ATPase BagB (bagB), Mycobacterium tuberculosis

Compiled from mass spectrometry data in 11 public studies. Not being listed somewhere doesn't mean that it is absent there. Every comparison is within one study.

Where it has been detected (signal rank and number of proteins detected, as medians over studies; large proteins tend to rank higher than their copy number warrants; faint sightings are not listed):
cultured cells [#750 of 2000 (11 studies, middle half 600 to 830)]

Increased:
Mycobacterium tuberculosis H37Rv cultures in Sauton's medium; zinc-limited vs zinc-replete medium: 2.4× (n=3)
Mycobacterium tuberculosis H37Ra cells grown in 7H9 medium with OADC; corramycin (0.125x MIC, 5 d) vs DMSO: 2× (n=4)